## Late ripening changes in Niagara Rosada grape mesocarp: over-ripe versus veraison [1-173 of 521]

Mesocarp from over-ripe berries (E-L 39) is compared with mesocarp from berries at veraison, when they begin to colour and enlarge (E-L 35). The material is Niagara Rosada, a table grape derived from a Vitis labrusca × V. vinifera hybrid. The study was asking whether respiration is maintained in late-ripening flesh that is losing vitality.

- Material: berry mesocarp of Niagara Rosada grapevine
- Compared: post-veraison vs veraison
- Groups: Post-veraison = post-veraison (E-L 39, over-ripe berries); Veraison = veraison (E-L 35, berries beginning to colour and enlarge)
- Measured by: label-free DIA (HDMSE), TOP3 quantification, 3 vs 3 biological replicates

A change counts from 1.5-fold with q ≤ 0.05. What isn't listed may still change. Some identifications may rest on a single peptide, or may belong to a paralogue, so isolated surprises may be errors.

Of 1334 proteins compared, 226 were higher and 295 lower in “Post-veraison” than in “Veraison”.

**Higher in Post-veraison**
VIT_10s0116g00570 (NTF2 domain-containing protein): 14-fold, 3/3 agree; VIT_01s0011g03670 (Aspergillus nuclease S(1)): 12-fold, 3/3 agree; VIT_14s0219g00150 (Succinate dehydrogenase [ubiquinone] iron-sulfur subunit, mitochondrial): 7.1-fold, 3/3 agree; VIT_05s0062g00220 (Protein TIC 22-like, chloroplastic): 6-fold, 3/3 agree; VIT_04s0008g04210 (Two-on-two hemoglobin-3): 5.4-fold, 3/3 agree; VIT_18s0041g00370 (Cystatin domain-containing protein): 5.2-fold, 3/3 agree; VIT_14s0171g00100 (Phytocyanin domain-containing protein): 4.8-fold, 3/3 agree; VIT_02s0025g03590 (Glutathione peroxidase): 4.7-fold, 3/3 agree.
VIT_09s0002g00580 (GDSL esterase/lipase 1): 4.5-fold, 3/3 agree; VIT_18s0001g10780 (Succinate dehydrogenase subunit 5, mitochondrial): 4.4-fold, 3/3 agree; VIT_14s0108g01320 (Phytocyanin domain-containing protein): 4.4-fold, 3/3 agree; VIT_08s0040g01200 (3-oxoacyl-[acyl-carrier-protein] reductase FabG): 4.4-fold, 3/3 agree; VIT_03s0063g01330 (Fe2OG dioxygenase domain-containing protein): 4.3-fold, 3/3 agree; VIT_07s0005g00170 (Stress-related protein): 4.2-fold, 3/3 agree; VIT_08s0058g00570 (Macrophage migration inhibitory factor-like): 4.2-fold, 3/3 agree; VIT_02s0025g03540 (Tubulin beta chain): 4.2-fold, 3/3 agree.
VIT_06s0004g05730 (Usp domain-containing protein): 4.1-fold, 3/3 agree; VIT_07s0104g00440 (DLH domain-containing protein): 4.1-fold, 3/3 agree; VIT_05s0049g01360 (PAP_fibrillin domain-containing protein): 4-fold, 3/3 agree; VIT_05s0077g01070 (Usp domain-containing protein): 3.9-fold, 3/3 agree; VIT_08s0007g07760 (endo-polygalacturonase): 3.7-fold, 3/3 agree; Trxh1 (Thioredoxin h1): 3.7-fold, 3/3 agree; VIT_16s0098g01570 (ACB domain-containing protein): 3.6-fold, 3/3 agree; VIT_12s0059g01310 (Small ubiquitin-related modifier): 3.6-fold, 3/3 agree.
VIT_16s0022g01690 (PHB domain-containing protein): 3.4-fold, 3/3 agree; VIT_01s0010g03600 (REF/SRPP-like protein): 3.4-fold, 3/3 agree; VIT_17s0000g02900 (ATP synthase subunit beta): 3.4-fold, 3/3 agree; VIT_07s0104g00610 (Glutamine synthetase): 3.3-fold, 3/3 agree; VIT_12s0178g00200 (Actin-101): 3.2-fold, 3/3 agree; VIT_05s0020g02540 (DLH domain-containing protein): 3.2-fold, 3/3 agree; VIT_17s0000g06980 (40S ribosomal protein S19-3): 3.2-fold, 3/3 agree; VIT_05s0062g00210 (V-type proton ATPase subunit F): 3.2-fold, 3/3 agree.
VIT_02s0025g02010 (PCI domain-containing protein): 3.2-fold, 3/3 agree; VIT_01s0127g00440 (ADP-ribosylation factor): 3.1-fold, 3/3 agree; VIT_14s0171g00440 (Glyceraldehyde-3-phosphate dehydrogenase): 3-fold, 3/3 agree; VIT_04s0023g01320 (NAD(P)H dehydrogenase (quinone)): 3-fold, 3/3 agree; VIT_01s0011g01160 (Haloacid dehalogenase-like hydrolase domain-containing protein 3): 2.9-fold, 3/3 agree; VIT_11s0118g00370 (Fe2OG dioxygenase domain-containing protein): 2.9-fold, 3/3 agree; VIT_19s0085g00600 (Glyceraldehyde-3-phosphate dehydrogenase): 2.9-fold, 3/3 agree; F3H (Flavanone 3-hydroxylase): 2.8-fold, 3/3 agree.
VIT_14s0066g00180 (Ras-related protein RABB1b): 2.8-fold, 3/3 agree; VIT_19s0177g00220 (Electron transfer flavoprotein subunit alpha): 2.8-fold, 3/3 agree; VIT_08s0032g00990 (Uncharacterized protein): 2.8-fold, 3/3 agree; VIT_05s0077g02020 (AB hydrolase-1 domain-containing protein): 2.8-fold, 3/3 agree; VIT_02s0025g04340 (Thaumatin-like protein): 2.8-fold, 3/3 agree; VIT_08s0056g00710 (HIT domain-containing protein): 2.7-fold, 3/3 agree; VIT_18s0001g02260 (Proteasome subunit beta): 2.7-fold, 3/3 agree; VIT_18s0001g07340 (Peptidase A1 domain-containing protein): 2.7-fold, 2/2 agree.
VIT_18s0001g00360 (Phosphoprotein ECPP44): 2.7-fold, 3/3 agree; VIT_17s0000g09230 (Plant intracellular Ras-group-related LRR protein 9): 2.7-fold, 3/3 agree; VIT_11s0016g04920 (Uncharacterized protein): 2.6-fold, 3/3 agree; VIT_05s0020g02770 (DUF3700 domain-containing protein): 2.6-fold, 3/3 agree; VIT_10s0003g02760 (Coatomer subunit zeta): 2.6-fold, 3/3 agree; VIT_03s0091g00970 (ADP-ribosylation factor-like protein 8a): 2.6-fold, 3/3 agree; VIT_19s0027g00780 (NADH dehydrogenase [ubiquinone] flavoprotein 1, mitochondrial): 2.5-fold, 3/3 agree; VIT_00s0515g00010 (Phospholipase/carboxylesterase/thioesterase domain-containing protein): 2.5-fold, 3/3 agree.
VIT_04s0008g01910 (Ferredoxin-like protein): 2.5-fold, 3/3 agree; VIT_00s0532g00030 (Thioredoxin domain-containing protein): 2.5-fold, 3/3 agree; VIT_18s0041g01360 (Protein TIC 40, chloroplastic): 2.5-fold, 3/3 agree; VIT_18s0001g01080 (Thioredoxin-like fold domain-containing protein): 2.5-fold, 3/3 agree; VIT_06s0004g03140 (Isovaleryl-CoA dehydrogenase, mitochondrial): 2.4-fold, 3/3 agree; VIT_08s0032g01020 (ML domain-containing protein): 2.4-fold, 3/3 agree; VIT_00s0601g00030 (ADP-ribosylation factor-like protein 8a): 2.4-fold, 3/3 agree; VIT_05s0020g02340 (Peptide-methionine (R)-S-oxide reductase): 2.4-fold, 3/3 agree.

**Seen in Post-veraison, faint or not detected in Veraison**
VIT_14s0036g00930 (Ubiquitin-like domain-containing protein): 3/3 replicates; VIT_05s0020g01180 (AAA domain-containing protein): 3/3 replicates; VIT_17s0000g00660 (Metalloenzyme domain-containing protein): 3/3 replicates; VIT_05s0077g01930 (Sucrose synthase): 3/3 replicates; VIT_08s0007g07800 (Ras-related protein RABA4d): 3/3 replicates; VIT_14s0060g01300 (Usp domain-containing protein): 3/3 replicates; VIT_00s0615g00020 (PKS_ER domain-containing protein): 3/3 replicates; VIT_01s0011g06610 (Glutamate decarboxylase): 3/3 replicates; VIT_19s0093g00510 ((S)-2-hydroxy-acid oxidase): 3/3 replicates; VIT_17s0000g09370 (Elongation factor Tu): 3/3 replicates; VIT_16s0039g02720 (Glutamate dehydrogenase): 3/3 replicates; VIT_00s0615g00030 (PKS_ER domain-containing protein): 3/3 replicates.

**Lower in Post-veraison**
VIT_11s0016g00020 (Eukaryotic translation initiation factor 5A): 12-fold, 3/3 agree; VIT_19s0015g01720 (Fructose-bisphosphate aldolase): 8.5-fold, 3/3 agree; VIT_09s0002g00810 ((S)-2-hydroxy-acid oxidase): 6.8-fold, 2/2 agree; VIT_13s0064g00460 (DUF642 domain-containing protein): 5.3-fold, 3/3 agree; VIT_07s0129g00490 (Subtilisin-like protease SBT1.7): 5.2-fold, 3/3 agree; VIT_10s0116g00560 (Tyrosinase_Cu-bd domain-containing protein): 5.1-fold, 3/3 agree; VIT_08s0007g08310 (Galactinol--sucrose galactosyltransferase): 4.9-fold, 3/3 agree; VIT_08s0058g01360 (EGF_CA domain-containing protein): 4.8-fold, 3/3 agree; psbC (Photosystem II CP43 reaction center protein): 4.5-fold, 3/3 agree; VIT_03s0038g00670 (Fructose-bisphosphate aldolase): 4.5-fold, 3/3 agree; VIT_17s0000g03690 (Ribulose bisphosphate carboxylase small subunit): 4.5-fold, 3/3 agree; VIT_07s0005g02220 (Chlorophyll a-b binding protein, chloroplastic): 4.5-fold, 3/3 agree; VIT_10s0003g02890 (Chlorophyll a-b binding protein, chloroplastic): 4.1-fold, 3/3 agree; VIT_01s0011g01570 (Coatomer subunit delta): 3.9-fold, 3/3 agree; VIT_19s0014g02750 (Vesicle-fusing ATPase): 3.9-fold, 3/3 agree; VIT_18s0001g01490 (GFO_IDH_MocA domain-containing protein): 3.8-fold, 3/3 agree; VIT_07s0005g02230 (S-adenosylmethionine synthase): 3.8-fold, 3/3 agree; VIT_16s0050g01160 (S10_plectin domain-containing protein): 3.8-fold, 3/3 agree; VIT_18s0001g13870 (DUF4005 domain-containing protein): 3.7-fold, 2/2 agree; psbB (Photosystem II CP47 reaction center protein): 3.7-fold, 3/3 agree; VIT_18s0001g11140 (Peptidase_S9 domain-containing protein): 3.6-fold, 3/3 agree.
VIT_02s0012g02460 (Malic enzyme): 3.6-fold, 3/3 agree; VIT_17s0000g07640 (NTP_transferase domain-containing protein): 3.5-fold, 3/3 agree; VIT_12s0057g00670 (HATPase_c domain-containing protein): 3.5-fold, 3/3 agree; VIT_06s0004g08160 (Uncharacterized protein): 3.4-fold, 3/3 agree; VIT_12s0055g01110 (Chlorophyll a-b binding protein, chloroplastic): 3.4-fold, 3/3 agree; VIT_05s0051g00590 (Pectate lyase): 3.4-fold, 3/3 agree; VIT_14s0066g00220 (Elongation factor Tu): 3.4-fold, 3/3 agree; VIT_05s0077g02140 (Uncharacterized protein): 3.3-fold, 3/3 agree; VIT_15s0048g01390 (Abhydrolase_3 domain-containing protein): 3.2-fold, 3/3 agree; VIT_12s0057g00630 (Chlorophyll a-b binding protein, chloroplastic): 3.2-fold, 3/3 agree; VIT_14s0068g00680 (Glyceraldehyde-3-phosphate dehydrogenase): 3.2-fold, 3/3 agree; VIT_05s0020g04510 (Epimerase domain-containing protein): 3.2-fold, 3/3 agree; VIT_00s0733g00010 (ATP synthase subunit alpha, mitochondrial): 3.2-fold, 3/3 agree; VIT_02s0025g04730 (glyoxylate reductase (NADP(+))): 3.2-fold, 2/2 agree; VIT_16s0022g02320 (Phosphoglucomutase (alpha-D-glucose-1,6-bisphosphate-dependent)): 3.1-fold, 3/3 agree; atpA (ATP synthase subunit alpha, chloroplastic): 3-fold, 3/3 agree; VIT_08s0007g02190 (Chlorophyll a-b binding protein, chloroplastic): 3-fold, 3/3 agree; rbcL (Ribulose bisphosphate carboxylase large chain): 2.9-fold, 3/3 agree; VIT_06s0004g01510 (Lipoxygenase): 2.9-fold, 3/3 agree; VIT_19s0014g01020 (Plug_translocon domain-containing protein): 2.9-fold, 3/3 agree; VIT_08s0007g07400 (Glutamate dehydrogenase): 2.8-fold, 3/3 agree.
VIT_18s0001g08250 (Tubulin alpha chain): 2.8-fold, 3/3 agree; VIT_06s0004g06390 (Glycosyltransferase): 2.8-fold, 3/3 agree; VIT_13s0019g02530 (Cucumisin): 2.8-fold, 3/3 agree; VIT_03s0063g02450 (Coatomer subunit gamma): 2.8-fold, 3/3 agree; VIT_04s0023g00670 (W2 domain-containing protein): 2.8-fold, 3/3 agree; VIT_10s0003g03180 (Phospho-N-acetylmuramoyl-pentapeptide-transferase-like): 2.7-fold, 3/3 agree; VIT_09s0002g06160 (Protein kinase domain-containing protein): 2.7-fold, 3/3 agree; VIT_01s0127g00740 (Pterin-binding domain-containing protein): 2.7-fold, 3/3 agree; VIT_05s0049g01790 (Uncharacterized protein): 2.7-fold, 2/2 agree; VIT_00s0264g00100 (Phospholipase D): 2.7-fold, 3/3 agree; VIT_01s0011g03450 (Alpha-xylosidase 1): 2.7-fold, 3/3 agree; VIT_00s0904g00010 (16 kDa subunit of oxygen evolving system of photosystem II): 2.6-fold, 3/3 agree; VIT_18s0001g03660 (ACT domain-containing protein): 2.6-fold, 3/3 agree; VIT_04s0210g00050 (Str_synth domain-containing protein): 2.6-fold, 3/3 agree; VIT_15s0021g02700 (Expansin-B2): 2.6-fold, 3/3 agree; VIT_14s0060g00480 (S-adenosylmethionine synthase): 2.6-fold, 3/3 agree; VIT_04s0023g03170 (GDP-mannose 4,6-dehydratase): 2.5-fold, 3/3 agree; VIT_13s0019g04140 (Chlorophyll a-b binding protein, chloroplastic): 2.5-fold, 3/3 agree; VIT_00s0373g00010 (Tubulin alpha chain): 2.5-fold, 3/3 agree; VIT_14s0083g00110 (Allene-oxide cyclase): 2.5-fold, 3/3 agree; VIT_15s0046g03200 (RNA helicase): 2.5-fold, 3/3 agree.
VIT_06s0004g04440 (Osmotin-like protein): 2.5-fold, 3/3 agree; VIT_17s0000g00160 (Glycine--tRNA ligase): 2.4-fold, 3/3 agree.

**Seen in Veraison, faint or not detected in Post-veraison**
psbA (Photosystem II protein D1): 3/3 replicates; VIT_14s0108g01200 (V-SNARE domain-containing protein): 3/3 replicates; VIT_15s0046g03040 (ADF-H domain-containing protein): 3/3 replicates; VIT_00s0267g00020 (Dynamin-type G domain-containing protein): 3/3 replicates; ANS (Anthocyanidin synthase): 3/3 replicates; VIT_01s0146g00070 (Ketoreductase domain-containing protein): 3/3 replicates; VIT_00s0199g00220 (PFK domain-containing protein): 3/3 replicates; VIT_13s0064g00840 (Carotenoid cleavage dioxygenase 1): 3/3 replicates; VIT_11s0016g05770 (Galactinol--sucrose galactosyltransferase): 3/3 replicates; VIT_08s0007g01670 (60S ribosomal protein L35a-1): 3/3 replicates; VIT_18s0001g06720 (Rieske domain-containing protein): 3/3 replicates; VIT_04s0023g03510 (Ferredoxin--NADP reductase, chloroplastic): 3/3 replicates; VIT_12s0142g00610 (Citrate synthase): 3/3 replicates; VIT_00s0391g00070 (Phospho-2-dehydro-3-deoxyheptonate aldolase): 3/3 replicates.
VIT_13s0064g01300 (Ras-related protein RGP1): 3/3 replicates; VIT_19s0014g00160 (Chlorophyll a-b binding protein, chloroplastic): 3/3 replicates; VIT_14s0066g01080 (ADP-ribosylation factor): 3/3 replicates; VIT_14s0066g02400 (NTP_transferase domain-containing protein): 3/3 replicates; VIT_18s0001g07960 (Serine hydroxymethyltransferase): 3/3 replicates; VIT_12s0028g00320 (Chlorophyll a-b binding protein, chloroplastic): 3/3 replicates; VIT_00s0771g00020 (Uncharacterized protein): 3/3 replicates; VIT_13s0073g00550 (Glyco_hydro_3 domain-containing protein): 3/3 replicates; VIT_09s0002g00320 (Pectinesterase): 3/3 replicates; VIT_03s0088g01190 (Malate dehydrogenase): 3/3 replicates; VIT_05s0094g00740 (Acyl-[acyl-carrier-protein] desaturase): 3/3 replicates; VIT_06s0061g00620 (Salutaridine reductase): 3/3 replicates; VIT_08s0007g07770 (endo-polygalacturonase): 3/3 replicates; VIT_08s0040g03040 (GST N-terminal domain-containing protein): 3/3 replicates.
VIT_14s0030g01970 (Aldo_ket_red domain-containing protein): 3/3 replicates; VIT_15s0048g02390 (Inorganic diphosphatase): 3/3 replicates; VIT_17s0000g06620 (Protein kinase domain-containing protein): 3/3 replicates; VIT_01s0127g00520 (protein-disulfide reductase): 3/3 replicates.

Two succinate dehydrogenase subunits, a two-on-two hemoglobin, glutathione peroxidase and thioredoxin h1 increase. Photosynthetic proteins keep falling, including CP43 and CP47 of photosystem II, chlorophyll a-b binding proteins and the Rubisco small subunit. Several secretory-pathway proteins decline, among them coatomer delta, SEC23, clathrin light chain and vesicle-fusing ATPase.